PC O-16:1_20:4

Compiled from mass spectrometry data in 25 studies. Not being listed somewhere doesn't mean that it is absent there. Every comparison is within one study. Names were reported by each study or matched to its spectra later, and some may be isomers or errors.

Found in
blood plasma (Homo sapiens)	2 studies
left ventricle (Homo sapiens)	2 studies
MIA PaCa-2 cells (Homo sapiens)	2 studies
PANC-1 cells (Homo sapiens)	2 studies
heart (Mus musculus)	2 studies
liver (Mus musculus)	2 studies
right ventricle (Ovis aries)	2 studies
HEK293 cells (Homo sapiens)	1 study
tongue (Homo sapiens)	1 study
bone (Homo sapiens)	1 study
superior frontal grey matter (Homo sapiens)	1 study
superior frontal white matter (Homo sapiens)	1 study
superior parietal grey matter (Homo sapiens)	1 study
superior parietal white matter (Homo sapiens)	1 study
A549 cells (Homo sapiens)	1 study
A549 cells (Homo sapiens with Rickettsia parkeri)	1 study
HCT116 spheroids (Homo sapiens)	1 study
HT-29 spheroids (Homo sapiens)	1 study
RCC4 cells (Homo sapiens)	1 study
dorsolateral prefrontal cortex (Homo sapiens)	1 study
adrenal gland (Mus musculus)	1 study
brown adipose tissue (Mus musculus)	1 study
ear skin (Mus musculus)	1 study
eye (Mus musculus)	1 study
kidney (Mus musculus)	1 study
skeletal muscle (Mus musculus)	1 study
small intestine (Mus musculus)	1 study
white adipose tissue (Mus musculus)	1 study
lung (Mus musculus)	1 study
lung (Mus musculus with Mycobacterium tuberculosis)	1 study
bone marrow-derived macrophages (Mus musculus)	1 study
brain (Mus musculus)	1 study
blood serum (Rattus norvegicus)	1 study
blood plasma (Rattus norvegicus)	1 study
gastrocnemius muscle (Rattus norvegicus)	1 study
heart (Rattus norvegicus)	1 study
kidney (Rattus norvegicus)	1 study
lung (Rattus norvegicus)	1 study
liver (Rattus norvegicus)	1 study
brown adipose tissue (Rattus norvegicus)	1 study
white adipose tissue (Rattus norvegicus)	1 study
optic tectum (Xenopus laevis)	1 study

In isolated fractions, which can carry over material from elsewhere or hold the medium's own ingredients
heart, mitochondria (Mus musculus)	1 study

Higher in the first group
cerulenin (IC50, 48 h) vs control [human HCT 116 colorectal cancer spheroids]: 2.6x (n=5)

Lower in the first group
Fads2 knockout vs wild type [adrenal gland of 8-10 week old male C57BL/6J mice]: 17x (n=3)
LPS plus IFNγ vs untreated [bone marrow-derived macrophages from mice]: 3.4x (n=4)
Fads2 knockout vs wild type [brown adipose tissue of 8-10 week old male C57BL/6J mice]: 5.5x (n=3)
Fads2 knockout vs wild type [ear skin of 8-10 week old male C57BL/6J mice]: 4.5x (n=3)
Fads2 knockout vs wild type [eye of 8-10 week old male C57BL/6J mice]: 6x (n=3)
Fads2 knockout vs wild type [kidney of 8-10 week old male C57BL/6J mice]: 5.3x (n=3)
Fads2 knockout vs wild type [liver of 8-10 week old male C57BL/6J mice]: 4.5x (n=3)
Fads2 knockout vs wild type [skeletal muscle of 8-10 week old male C57BL/6J mice]: 2.4x (n=3)
Fads2 knockout vs wild type [white adipose tissue of 8-10 week old male C57BL/6J mice]: 3.8x (n=3)